**SAC1 like phosphatidylinositide phosphatase (SACM1L) in Macaca fascicularis**

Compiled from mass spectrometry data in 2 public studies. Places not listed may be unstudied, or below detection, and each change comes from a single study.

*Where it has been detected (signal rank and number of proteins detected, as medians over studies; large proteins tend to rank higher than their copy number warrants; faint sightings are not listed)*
spinal cord; #780 of 5200 (1 study)
cerebral cortex; #1000 of 5300 (1 study)

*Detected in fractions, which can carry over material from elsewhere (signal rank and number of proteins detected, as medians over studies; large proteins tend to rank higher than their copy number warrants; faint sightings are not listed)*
cerebral cortex, synaptosomes; #2000 of 7900 (1 study)